== Streptomyces coelicolor Putative membrane protein ActII-3 (actII-3) [Q53902] ==

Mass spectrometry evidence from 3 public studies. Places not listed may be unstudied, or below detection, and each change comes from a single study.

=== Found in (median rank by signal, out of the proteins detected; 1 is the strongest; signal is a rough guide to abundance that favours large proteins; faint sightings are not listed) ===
• cultured cells	rank 540 of 1900 (2 studies, 170 to 900)

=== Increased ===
• mycelium of Streptomyces coelicolor M1152 from batch fermentations vs mycelium of Streptomyces coelicolor M145 from batch fermentations | M1152 vs M145 at 33 h after inoculation | 1.6x (n=3)
• Streptomyces coelicolor colonies grown on SFM agar | strain 2H1A vs wild type | 2.5x (n=3)
• Streptomyces coelicolor colonies grown on SFM agar | strain 2H1I vs wild type | 1.8x (n=3)
• Streptomyces coelicolor colonies grown on SFM agar | strain 8H1B vs wild type | 1.7x (n=3)
• Streptomyces coelicolor colonies grown on SFM agar | strain 9H1B vs wild type | 1.7x (n=3)
• Streptomyces coelicolor A3(2) scbA deletion strains grown on solid 79NG medium | atrA overexpression vs empty vector, both in scbA deletion strain, 27 h | 130x (n=3)